# PF3D7_0609700 (Uncharacterized protein) in Plasmodium falciparum [C6KSU4]

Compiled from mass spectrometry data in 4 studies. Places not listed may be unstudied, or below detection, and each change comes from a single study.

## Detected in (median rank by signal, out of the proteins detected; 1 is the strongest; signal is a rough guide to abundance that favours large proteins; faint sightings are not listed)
cultured cells (Plasmodium falciparum with Homo sapiens)	#1400 of 2500 (1 study)
gametocytes	#2000 of 4300 (1 study)
cultured cells	#2100 of 3800 (2 studies, 1800 to 2500)

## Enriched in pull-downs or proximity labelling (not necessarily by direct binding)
streptavidin pull-downs from Plasmodium falciparum PfPhIL1-BirA-GFP blood-stage parasites vs streptavidin pull-downs from Plasmodium falciparum 3D7 blood-stage parasites | PhIL1-BirA-GFP with biotin vs wild-type 3D7 with biotin | 4.2-fold (n=2)